# RHTO_02573 Peptidyl-prolyl cis-trans isomerase, Rhodotorula toruloides

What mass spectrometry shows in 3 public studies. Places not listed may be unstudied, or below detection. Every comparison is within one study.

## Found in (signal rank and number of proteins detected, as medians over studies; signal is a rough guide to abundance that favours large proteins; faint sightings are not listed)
• cultured cells  no. 970 of 2800 (3 studies, 460 to 1400)

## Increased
• xylose vs glucose as sole carbon source, in Rhodotorula toruloides CBS 14 cells grown in batch bioreactor cultures under nitrogen limitation: 2.1x (n=3)
• 120 h stationary phase vs 48 h exponential phase, in Rhodotorula toruloides cells grown on xylose in batch bioreactors: 2.2x (n=3)
• 168 h late stationary phase vs 48 h exponential phase, in Rhodotorula toruloides cells grown on xylose in batch bioreactors: 2.3x (n=3)